## Rhizobium favelukesii rplT 50S ribosomal protein L20 [W6RNY3]

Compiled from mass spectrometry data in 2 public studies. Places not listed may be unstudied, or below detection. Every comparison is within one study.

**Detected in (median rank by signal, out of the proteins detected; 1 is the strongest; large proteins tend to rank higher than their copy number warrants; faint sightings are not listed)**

• cultured cells — rank 71 of 3300 (1 study)

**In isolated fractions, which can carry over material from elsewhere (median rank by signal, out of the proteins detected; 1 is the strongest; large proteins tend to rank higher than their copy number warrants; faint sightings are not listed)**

• cultured cells, cytosol — rank 210 of 1800 (1 study)
• cultured cells, membranes — rank 280 of 2800 (1 study)
• cultured cells, culture medium — rank 280 of 1000 (1 study)